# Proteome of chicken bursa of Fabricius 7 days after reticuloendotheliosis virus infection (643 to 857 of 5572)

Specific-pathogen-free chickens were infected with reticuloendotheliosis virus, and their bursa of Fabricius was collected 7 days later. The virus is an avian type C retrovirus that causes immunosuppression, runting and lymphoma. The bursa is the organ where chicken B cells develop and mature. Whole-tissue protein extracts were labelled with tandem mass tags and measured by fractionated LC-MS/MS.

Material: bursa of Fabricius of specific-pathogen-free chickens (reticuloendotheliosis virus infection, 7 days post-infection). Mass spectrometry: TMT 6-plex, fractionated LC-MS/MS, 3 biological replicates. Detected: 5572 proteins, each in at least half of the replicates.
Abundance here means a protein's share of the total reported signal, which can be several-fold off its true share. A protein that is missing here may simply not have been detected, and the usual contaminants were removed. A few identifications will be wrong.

rank	gene	protein name	share (%)	found in
643	ZNF512	Zinc finger protein 512	0.041	3/3
644	ATAD2B	ATPase family AAA domain containing 2B	0.041	3/3
645	UBE2O	Ubiquitin conjugating enzyme E2 O	0.041	3/3
646	HBAD	Hemoglobin subunit alpha-D	0.04	3/3
647	CDC40	WD_REPEATS_REGION domain-containing protein	0.04	3/3
648	SMU1	WD40 repeat-containing protein SMU1	0.04	3/3
649	PPP6R2	Protein phosphatase 6 regulatory subunit 2	0.04	3/3
650	PAPSS1	3-phosphoadenosine 5-phosphosulfate synthase 1	0.04	3/3
651	NDUFS1	NADH:ubiquinone oxidoreductase core subunit S1(predicted)	0.04	3/3
652	HSD17B4	17-beta-hydroxysteroid dehydrogenase type IV(predicted)	0.04	3/3
653	CARS1	Cysteine--tRNA ligase, cytoplasmic	0.04	3/3
654	ANKRD17	Ankyrin repeat domain 17	0.04	3/3
655	EIF2B	Eukaryote initiation factor 2 beta	0.04	3/3
656	PPIE	Peptidyl-prolyl cis-trans isomerase E	0.04	3/3
657	ETFDH	Electron transfer flavoprotein-ubiquinone oxidoreductase	0.04	3/3
658	PDHA2	Pyruvate dehydrogenase E1 component subunit alpha	0.04	3/3
659	GNS	N-acetylglucosamine-6-sulfatase	0.04	3/3
660	KRT13	IF rod domain-containing protein	0.04	3/3
661	ADK	PfkB domain-containing protein	0.04	3/3
662	TJP2	Tight junction protein(predicted)	0.04	3/3
663	LOC427439	Nipped-B protein	0.04	3/3
664	LIG3	DNA ligase	0.04	3/3
665	SBNO1	Protein strawberry notch homolog 1	0.04	3/3
666	RAC2	Ras-related C3 botulinum toxin substrate 2 (Fragment)(predicted)	0.04	3/3
667	ARFGEF1	ADP ribosylation factor guanine nucleotide exchange factor 1	0.04	3/3
668	PSMC3	AAA domain-containing protein	0.04	3/3
669	ESYT1	Extended synaptotagmin 1	0.04	3/3
670	IL16	Pro-interleukin-16	0.04	3/3
671	ERGIC1	Endoplasmic reticulum-golgi intermediate compartment 1	0.04	3/3
672	ACAA2	Acetyl-CoA acyltransferase 2(predicted)	0.04	3/3
673	CUL3	Cullin 3	0.04	3/3
674	LOC107050955	SH3 domain-containing protein	0.04	3/3
675	GOT1	Aspartate aminotransferase, cytoplasmic	0.04	3/3
676	NUSAP1	Nucleolar and spindle-associated protein 1	0.039	3/3
677	NFKB2	Nuclear factor NF-kappa-B p100 subunit	0.039	3/3
678	MYO1C	Unconventional myosin-Ic	0.039	3/3
679	CCT6	T-complex protein 1 subunit zeta	0.039	3/3
680	EIF3G	Eukaryotic translation initiation factor 3 subunit G	0.039	3/3
681	MYO1G	Unconventional myosin-Ig	0.039	3/3
682	RRP1B	Ribosomal RNA processing 1B(predicted)	0.039	3/3
683	HSP90AB1	Heat shock cognate protein HSP 90-beta	0.039	3/3
684	DNAJB11	J domain-containing protein	0.039	3/3
685	TFRC	Transferrin receptor protein 1	0.039	3/3
686	BDH1	D-beta-hydroxybutyrate dehydrogenase, mitochondrial	0.039	3/3
687	HNRNPD	Heterogeneous nuclear ribonucleoprotein D(predicted)	0.039	3/3
688	EIF1AX	S1-like domain-containing protein	0.039	3/3
689	EMC1	ER membrane protein complex subunit 1	0.039	3/3
690	DNAJC7	DnaJ heat shock protein family (Hsp40) member C7(predicted)	0.039	3/3
691	CAPZA2	F-actin-capping protein subunit alpha-2	0.039	3/3
692	NSFL1C	NSFL1 cofactor p47	0.039	3/3
693	EIF5	W2 domain-containing protein	0.039	3/3
694	COPG1	Coatomer subunit gamma	0.038	3/3
695	LARS	Leucyl-tRNA synthetase	0.038	3/3
696	KPNB1	Karyopherin subunit beta 1	0.038	3/3
697	CLINT1	ENTH domain-containing protein	0.038	3/3
698	HDAC2	Histone deacetylase 2	0.038	3/3
699	GNB1	WD_REPEATS_REGION domain-containing protein	0.038	3/3
700	A0A3Q2U2F9	Plectin(predicted)	0.038	3/3
701	BCL11A	BAF chromatin remodeling complex subunit BCL11A(predicted)	0.038	3/3
702	UBA2	SUMO-activating enzyme subunit 2	0.038	3/3
703	ARPC2	Arp2/3 complex 34 kDa subunit	0.038	3/3
704	GC	Vitamin-D binding protein(predicted)	0.038	3/3
705	XRN2	5'-3' exoribonuclease 2	0.038	3/3
706	CTR9	CTR9 homolog, Paf1/RNA polymerase II complex component	0.038	3/3
707	ZYX	Zyxin	0.038	3/3
708	MRC2	Mannose receptor C type 2	0.038	3/3
709	ADAM10	Disintegrin metalloprotease ADAM10(predicted)	0.038	3/3
710	AHCTF1	AT-hook containing transcription factor 1(predicted)	0.038	3/3
711	EIF4B	Eukaryotic translation initiation factor 4B	0.038	3/3
712	RARS1	Arginine--tRNA ligase, cytoplasmic	0.038	3/3
713	NOP56	Nop domain-containing protein	0.038	3/3
714	CTPS1	CTP synthase	0.038	3/3
715	THYN1	Thymocyte nuclear protein 1	0.038	3/3
716	ARMT1	Sugar phosphate phosphatase	0.038	3/3
717	SEC24C	Protein transport protein Sec24C (Fragment)(predicted)	0.038	3/3
718	TIAL1	TIA1 cytotoxic granule associated RNA binding protein like 1	0.038	3/3
719	DDX27	DEAD-box helicase 27(predicted)	0.038	3/3
720	TAPP2	Tandem PH domain-containing protein-2	0.038	3/3
721	ITGA6	Integrin alpha-6	0.038	3/3
722	NMT1	Glycylpeptide N-tetradecanoyltransferase	0.037	3/3
723	PDCD4	Programmed cell death protein 4	0.037	3/3
724	NT5C2	Cytosolic purine 5'-nucleotidase	0.037	3/3
725	MARS	WHEP-TRS domain-containing protein	0.037	3/3
726	NOP58	NOP58 ribonucleoprotein	0.037	3/3
727	C5H14orf4	Interferon regulatory factor 2 binding protein like	0.037	3/3
728	PSMC5	AAA domain-containing protein	0.037	3/3
729	DCN	Decorin	0.037	3/3
730	SNRPB2	Small nuclear ribonucleoprotein polypeptide B2	0.037	3/3
731	ST13	Hsc70-interacting protein	0.037	3/3
732	CSRP2	Cysteine and glycine-rich protein 2	0.037	3/3
733	PSMB1	Proteasome subunit beta	0.037	3/3
734	P15979	Class I histocompatibility antigen, F10 alpha chain	0.037	3/3
735	AACS	Acetoacetyl-CoA synthetase	0.037	3/3
736	PCNA	Proliferating cell nuclear antigen	0.037	3/3
737	SRI	Sorcin(predicted)	0.037	3/3
738	RPL36	Large ribosomal subunit protein eL36	0.037	3/3
739	RPS13	Small ribosomal subunit protein uS15	0.037	3/3
740	SOD1	Superoxide dismutase [Cu-Zn]	0.037	3/3
741	PPM1G	Protein phosphatase, Mg2+/Mn2+ dependent 1G	0.037	3/3
742	DLD	Dihydrolipoyl dehydrogenase	0.037	3/3
743	FLNA	Filamin (Fragment)(predicted)	0.037	3/3
744	ZC3H15	Zinc finger CCCH domain-containing protein 15	0.037	3/3
745	RBM14	RNA binding motif protein 14	0.037	3/3
746	IARS2	Isoleucine--tRNA ligase, mitochondrial	0.037	3/3
747	ARPC1A	Actin-related protein 2/3 complex subunit	0.036	3/3
748	PTGR1	PKS_ER domain-containing protein	0.036	3/3
749	SMARCC2	SWI/SNF related, matrix associated, actin dependent regulator of chromatin subfamily c member 2	0.036	3/3
750	AFG3L2	AFG3 like matrix AAA peptidase subunit 2	0.036	3/3
751	FHL1	Four and a half LIM domains 1	0.036	3/3
752	RBM10	RNA binding motif protein 5(predicted)	0.036	3/3
753	LAMA4	Laminin subunit alpha 4	0.036	3/3
754	HADHB	Hydroxyacyl-CoA dehydrogenase trifunctional multienzyme complex subunit beta	0.036	3/3
755	SLC25A6	ADP/ATP translocase 3(predicted)	0.036	3/3
756	LBR	Delta(14)-sterol reductase LBR	0.036	3/3
757	TMSB4X	Thymosin beta	0.036	3/3
758	GATAD2A	GATA-type domain-containing protein	0.036	3/3
759	CLIC2	Chloride intracellular channel protein	0.036	3/3
760	IGF2R	Fibronectin type-II domain-containing protein	0.036	3/3
761	DDX18	RNA helicase	0.036	3/3
762	PEBP1	Phosphatidylethanolamine-binding protein 1(predicted)	0.036	3/3
763	STK26	Protein kinase domain-containing protein	0.036	3/3
764	NUP133	Nucleoporin 133	0.036	3/3
765	CDH1	Cadherin-1	0.036	3/3
766	ESYT2	Extended synaptotagmin 2	0.036	3/3
767	CPSF6	Cleavage and polyadenylation specificity factor subunit 6	0.036	3/3
768	TNRC6B	Trinucleotide repeat containing adaptor 6B	0.036	3/3
769	COPG2	Coatomer subunit gamma	0.036	3/3
770	GMIP	GEM interacting protein	0.036	3/3
771	XPO1	Importin N-terminal domain-containing protein	0.036	3/3
772	NAT10	RNA cytidine acetyltransferase	0.036	3/3
773	DDX6	Probable ATP-dependent RNA helicase DDX6	0.035	3/3
774	BIN2	Bridging integrator 2	0.035	3/3
775	MIA3	SH3 domain-containing protein	0.035	3/3
776	ARID1B	AT-rich interaction domain 1B	0.035	3/3
777	TRAP1	TNF receptor associated protein 1(predicted)	0.035	3/3
778	RPL12	60S ribosomal protein L12(predicted)	0.035	3/3
779	MAP7D3	MAP7 domain-containing protein 3 isoform C(predicted)	0.035	3/3
780	UCHL5	Ubiquitin carboxyl-terminal hydrolase	0.035	3/3
781	UAP1L1	UDP-N-acetylglucosamine pyrophosphorylase 1 like 1	0.035	3/3
782	RPL27	Large ribosomal subunit protein eL27	0.035	3/3
783	DCTN2	Dynactin subunit 2	0.035	3/3
784	FLII	FLII actin remodeling protein(predicted)	0.035	3/3
785	CDK1	Cyclin-dependent kinase 1	0.035	3/3
786	DNPEP	Aspartyl aminopeptidase(predicted)	0.035	3/3
787	PRPF3	U4/U6 small nuclear ribonucleoprotein Prp3	0.035	3/3
788	UBR5	Ubiquitin protein ligase E3 component n-recognin 5	0.035	3/3
789	NPLOC4	NPL4 homolog, ubiquitin recognition factor	0.035	3/3
790	DECR1	2,4-dienoyl-CoA reductase 1	0.035	3/3
791	U2SURP	U2 snRNP associated SURP domain containing	0.035	3/3
792	PRDX4	Peroxiredoxin	0.035	3/3
793	CD2AP	CD2 associated protein(predicted)	0.035	3/3
794	ATP5C1	ATP synthase subunit gamma	0.035	3/3
795	GSK3A	Glycogen synthase kinase 3 beta	0.035	3/3
796	TPM2	Tropomyosin beta chain	0.035	3/3
797	TXNDC17	Thioredoxin domain containing 17	0.035	3/3
798	LOC107049075	DnaJ heat shock protein family (Hsp40) member B1	0.035	3/3
799	TPD52	Tumor protein D52(predicted)	0.035	3/3
800	ACY1	M20_dimer domain-containing protein	0.035	3/3
801	ITPR2	Inositol 1,4,5-trisphosphate receptor type 2	0.035	3/3
802	APBB1IP	Amyloid beta A4 precursor protein-binding family B member 1-interacting protein	0.035	3/3
803	CAT	Catalase	0.035	3/3
804	HNRNPUL1	Heterogeneous nuclear ribonucleoprotein U like 1	0.035	3/3
805	SIN3A	HDAC_interact domain-containing protein	0.034	3/3
806	STAT3	Signal transducer and activator of transcription 3	0.034	3/3
807	CHERP	Calcium homeostasis endoplasmic reticulum protein(predicted)	0.034	3/3
808	ZC3H14	Zinc finger CCCH domain-containing protein 14	0.034	3/3
809	SOD2	Superoxide dismutase	0.034	3/3
810	PHB1	Prohibitin 1	0.034	3/3
811	AHCY	Adenosylhomocysteinase	0.034	3/3
812	SRSF3	RRM domain-containing protein	0.034	3/3
813	SART3	Spliceosome associated factor 3, U4/U6 recycling protein	0.034	3/3
814	TNKS1BP1	Tankyrase 1 binding protein 1	0.034	3/3
815	PRPF39	Pre-mRNA processing factor 39	0.034	3/3
816	PLAA	Phospholipase A2 activating protein	0.034	3/3
817	RAE1	WD_REPEATS_REGION domain-containing protein	0.034	3/3
818	PGAM1	Phosphoglycerate mutase 1	0.034	3/3
819	ANKRD44	Serine/threonine-protein phosphatase 6 regulatory ankyrin repeat subunit B	0.034	3/3
820	NAA15	N(alpha)-acetyltransferase 15, NatA auxiliary subunit	0.034	3/3
821	ATP2A2	Sarcoplasmic/endoplasmic reticulum calcium ATPase 2	0.034	3/3
822	USO1	USO1 vesicle transport factor(predicted)	0.034	3/3
823	PTPN1	Tyrosine-protein phosphatase non-receptor type 1	0.034	3/3
824	KRT8	IF rod domain-containing protein	0.034	3/3
825	SAP18	Histone deacetylase complex subunit SAP18(predicted)	0.034	3/3
826	ALDH6	Aldehyde dehydrogenase	0.034	3/3
827	XRN1	5-3 exoribonuclease 1	0.034	3/3
828	PDXDC1	Pyridoxal dependent decarboxylase domain containing 1	0.034	3/3
829	IRF-4	Interferon regulatory factor 4	0.034	3/3
830	TRIP12	Thyroid hormone receptor interactor 12	0.034	3/3
831	SELENBP1	Selenium binding protein 1(predicted)	0.034	3/3
832	CASP1	Caspase-1 (Fragment)(predicted)	0.034	3/3
833	ARFIP1	AH domain-containing protein	0.034	3/3
834	RPL23	Ribosomal protein L23(predicted)	0.034	3/3
835	PPL	Periplakin	0.034	3/3
836	YWHAE	14-3-3 protein epsilon	0.034	3/3
837	DLAT	Acetyltransferase component of pyruvate dehydrogenase complex	0.033	3/3
838	EIF3I	Eukaryotic translation initiation factor 3 subunit I	0.033	3/3
839	ATP5A1W	ATP synthase subunit alpha	0.033	2/3
840	APOA4	Apolipoprotein AIV(predicted)	0.033	3/3
841	RAP1B	Ras-related protein Rap-1b	0.033	3/3
842	ELAVL1	ELAV-like protein	0.033	3/3
843	MACROH2A1	Core histone macro-H2A.1	0.033	3/3
844	SEPTIN9	Septin-type G domain-containing protein	0.033	3/3
845	RAB7A	RAB7A, member RAS oncogene family	0.033	3/3
846	RRAS	Ras-related protein R-Ras2(predicted)	0.033	3/3
847	CS	Citrate synthase	0.033	3/3
848	HK1	Hexokinase 1(predicted)	0.033	3/3
849	PSMA1	Proteasome subunit alpha type-1	0.033	3/3
850	ARFGAP3	Arf-GAP domain-containing protein	0.033	3/3
851	NCAPH	Condensin complex subunit 2	0.033	3/3
852	ATP6V1A	V-type proton ATPase catalytic subunit A	0.033	3/3
853	LMAN1L	L-type lectin-like domain-containing protein	0.033	3/3
854	LAP3	CYTOSOL_AP domain-containing protein	0.033	3/3
855	PRKCB	Protein kinase C	0.033	3/3
856	FKBP3	Peptidylprolyl isomerase	0.033	3/3
857	MAN2A1	Alpha-mannosidase	0.033	3/3